**Cricetulus griseus Polyadenylate-binding protein-interacting protein 1 (Paip1)**

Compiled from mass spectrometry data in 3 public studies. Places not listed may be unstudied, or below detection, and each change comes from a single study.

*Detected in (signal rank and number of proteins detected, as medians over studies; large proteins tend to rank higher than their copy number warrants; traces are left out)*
  CHO-K1 cells — no. 1800 of 4400 (3 studies)
  CHO-K1GS cells — no. 2200 of 4700 (1 study)

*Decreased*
  stationary phase (168 h) vs exponential growth phase (96 h) [non-antibody-producing CHO-K1GS cells grown in shake-flask culture]: 2.3x (n=4)